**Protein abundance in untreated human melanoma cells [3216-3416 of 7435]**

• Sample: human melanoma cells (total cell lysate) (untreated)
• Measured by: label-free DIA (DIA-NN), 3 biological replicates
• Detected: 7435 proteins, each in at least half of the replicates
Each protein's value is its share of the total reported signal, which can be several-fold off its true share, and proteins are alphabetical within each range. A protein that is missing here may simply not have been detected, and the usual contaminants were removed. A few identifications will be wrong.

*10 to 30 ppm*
Symbol	Accession
ABHD12	Q8N2K0
ACOT8	O14734
ACTR8	Q9H981
AIFM1	O95831
AKAP10	O43572
AKAP13	Q12802
AKT1S1	Q96B36
AKT2	P31751
ALG13	Q9NP73
AMDHD2	Q9Y303
ANKMY2	Q8IV38
ANTXR2	P58335
ANXA6	P08133
APLP2	Q06481
ARFGEF1	Q9Y6D6
ARL6IP1	Q15041
ASCC1	Q8N9N2
ATP5MG	O75964
ATRN	O75882
BRCC3	P46736
BRD2	P25440
CASP4	P49662
CBX1	P83916
CCDC86	Q9H6F5
CD55	P08174
CD9	P21926
CDC45	O75419
CDK12	Q9NYV4
CDK8/CDK19	P49336
CELF2	O95319
CHMP7	Q8WUX9
CHP1	Q99653
CHST11	Q9NPF2
CLPTM1	O96005
CMTR2	Q8IYT2
COMMD7	Q86VX2
COMMD8	Q9NX08
CRBN	Q96SW2
CREG1	O75629
CRIP2	P52943
CYB5A	P00167
CYP27A1	Q02318
DCAF16	Q9NXF7
DERL2	Q9GZP9
DHX37	Q8IY37
DUS1L	Q6P1R4
DUS2	Q9NX74
ECHDC1	Q9NTX5
EHD2	Q9NZN4
ELOVL5	Q9NYP7
EMD	P50402
ENOSF1	Q7L5Y1
EP300	Q09472
ERBB3	P21860
ERGIC3	Q9Y282
FAM120A	Q9NZB2
FDX1	P10109
FNTB	P49356
GAK	O14976
GALNT7	Q86SF2
GAR1	Q9NY12
GCDH	Q92947
GINS4	Q9BRT9
GMPR2	Q9P2T1
GSDME	O60443
GSKIP	Q9P0R6
GTF2A1	P52655
HAUS6	Q7Z4H7
HIP1R	O75146
HMCN1	Q96RW7
HOOK3	Q86VS8
HSD17B8	Q92506
INPP1	P49441
INTS12	Q96CB8
INTS9	Q9NV88
KBTBD4	Q9NVX7
KCT2	Q8NC54
KIF2C	Q99661
L3MBTL3	Q96JM7
LARP4	Q71RC2
LIG3	P49916
LPIN1	Q14693
LRCH2	Q5VUJ6
LSR	Q86X29
MAN2B2	Q9Y2E5
MAPKAPK2	P49137
MBLAC2	Q68D91
MCFD2	Q8NI22
MED1	Q15648
METTL2B	Q6P1Q9
MIOS	Q9NXC5
MKLN1	Q9UL63
MT-CO2	P00403
MYL6B	P14649
MYO1D	O94832
MYO9B	Q13459
NCDN	Q9UBB6
NDUFA8	P51970
NDUFAF7	Q7L592
NFYC	Q13952
NIP7	Q9Y221
NISCH	Q9Y2I1
NOP2	P46087
NSUN5	Q96P11
NT5C3A	Q9H0P0
OSBPL9	Q96SU4
OTULIN	Q96BN8
PACS1	Q6VY07
PARP9	Q8IXQ6
PARVB	Q9HBI1
PCIF1	Q9H4Z3
PDCL	Q13371
PDP1	Q9P0J1
PEX19	P40855
PEX5	P50542
PHLDA1	Q8WV24
PIK3CB	P42338
PKN1	Q16512
PMS2	P54278
POGLUT3	Q7Z4H8
POLR3D	P05423
PPP1R9B	Q96SB3
PPP2CA	P67775
PREB	Q9HCU5
PROS1	P07225
PTGFRN	Q9P2B2
PTGR3	Q8N4Q0
PYGO2	Q9BRQ0
RAC2	P15153
RACGAP1	Q9H0H5
RBCK1	Q9BYM8
RBM10	P98175
RBM22	Q9NW64
RBM3	P98179
REEP5	Q00765
RFC1	P35251
RNF113A	O15541
RNF214	Q8ND24
RNF7	Q9UBF6
RPIA	P49247
RPL22L1	Q6P5R6
RRP15	Q9Y3B9
RXRB	P28702
S100B	P04271
SARS2	Q9NP81
SBF1	O95248
SCAF4	O95104
SDF4	Q9BRK5
SDHA	P31040
SEC62	Q99442
SH2B3	Q9UQQ2
SH3BP1	Q9Y3L3
SH3BP4	Q9P0V3
SIN3A	Q96ST3
SIRPA	P78324
SKP2	Q13309
SLC11A2	P49281
SLC12A2	P55011
SLC27A3	Q5K4L6
SMAD2	Q15796
SMAD3/SMAD2	P84022
SMARCA1	P28370
SMARCD1	Q96GM5
SMNDC1	O75940
SMYD3	Q9H7B4
SON	P18583
SRGAP1	Q7Z6B7
STARD7	Q9NQZ5
STK38	Q15208
STK39	Q9UEW8
TACO1	Q9BSH4
TANGO6	Q9C0B7
TAX1BP3	O14907
TFCP2	Q12800
THOC6	Q86W42
TK1	P04183
TMEM268	Q5VZI3
TOP2B	Q02880
TPRG1L	Q5T0D9
TRAF2	Q12933
TRAPPC10	P48553
TRAPPC11	Q7Z392
TRAPPC8	Q9Y2L5
TRIM4	Q9C037
TRMT1L	Q7Z2T5
TSEN15	Q8WW01
TTL	Q8NG68
TXNL4A	P83876
U2SURP	O15042
UACA	Q9BZF9
UBE2Q1	Q7Z7E8
UEVLD	Q8IX04
UFL1	O94874
VMP1	Q96GC9
WDR44	Q5JSH3
WDR45B	Q5MNZ6
WDR6	Q9NNW5
ZC3HAV1L	Q96H79
ZMIZ1	Q9ULJ6
ZNF428	Q96B54
ZW10	O43264